**hopA Outer membrane protein/porin, Helicobacter pylori**

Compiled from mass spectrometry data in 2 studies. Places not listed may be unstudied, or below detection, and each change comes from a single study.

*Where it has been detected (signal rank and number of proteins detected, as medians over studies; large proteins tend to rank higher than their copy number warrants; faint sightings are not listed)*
cultured cells | no. 680 of 1900 (2 studies, 430 to 930)

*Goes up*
shaving supernatant of live Helicobacter pylori strain J99 cells | trypsin shaving vs no trypsin, 10 min, unfixed cells | 9.9x (n=4)
shaving supernatant of live Helicobacter pylori strain J99 cells | trypsin shaving vs no trypsin, 20 min, unfixed cells | 18x (n=4)
shaving supernatant of live Helicobacter pylori strain J99 cells | trypsin shaving vs no trypsin, 30 min, unfixed cells | 16x (n=4)
shaving supernatant of live Helicobacter pylori strain J99 cells | trypsin shaving vs no trypsin, 10 min, PFA-fixed cells | 10x (n=4); this study has 2 more such comparisons